# PF3D7_0806200 – Dpy-19-like C-mannosyltransferase, putative in Plasmodium falciparum

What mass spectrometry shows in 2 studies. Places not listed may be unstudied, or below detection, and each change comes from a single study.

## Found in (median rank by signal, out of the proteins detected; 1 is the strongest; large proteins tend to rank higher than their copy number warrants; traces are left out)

  stage V gametocytes  #990 of 2300 (1 study)
  gametocytes  #1500 of 4300 (1 study)
  cultured cells  #2500 of 4100 (1 study)

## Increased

  DPL deletion vs wild type, day 6 [Plasmodium falciparum IGP2 gametocytes in cultured human red blood cells]: 1.9-fold (n=4)

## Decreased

  GID2 knockout vs wild type [Plasmodium falciparum parasites in cultured human red blood cells, whole cell lysate]: 2.1-fold (n=5)
  GD1 knockout vs wild type, day 5 [Plasmodium falciparum gametocytes in cultured human red blood cells]: 2-fold (n=5)